## Mesocricetus auratus Elongation factor 1-beta (Eef1b2)

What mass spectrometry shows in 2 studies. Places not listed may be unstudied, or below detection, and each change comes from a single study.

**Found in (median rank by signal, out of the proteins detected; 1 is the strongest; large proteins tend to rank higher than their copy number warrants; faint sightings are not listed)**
* BHK-21 cells  rank 500 of 7000 (1 study)
* inferior colliculus  rank 1000 of 5000 (1 study)

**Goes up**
* 4 °C cold exposure vs 37 °C — hamster BHK-21 fibroblast cells — 1.4x (n=4)